== At3g07180 (GPI transamidase component PIG-S-like protein) in Arabidopsis thaliana ==

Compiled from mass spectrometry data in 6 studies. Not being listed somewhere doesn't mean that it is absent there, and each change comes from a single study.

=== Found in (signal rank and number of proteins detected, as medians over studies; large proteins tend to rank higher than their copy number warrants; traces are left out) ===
- shoot — #2200 of 5000 (2 studies, 2100 to 2300)
- root — #2600 of 6600 (3 studies, 1900 to 3100)
- seed — #4100 of 7800 (1 study)

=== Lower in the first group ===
- nitrogen starvation vs control with nitrogen, in atg7 knockout [Arabidopsis thaliana plants]: 3.1x (n=4)

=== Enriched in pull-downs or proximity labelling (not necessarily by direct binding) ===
- CASP1-TurboID vs cytosolic TurboID [streptavidin pull-downs from roots of Arabidopsis thaliana seedlings fed biotin]: quantified only in CASP1-TurboID (n=3)
- CASP1-TurboID vs plasma membrane TurboID (SYP122) [streptavidin pull-downs from roots of Arabidopsis thaliana seedlings fed biotin]: quantified only in CASP1-TurboID (n=3)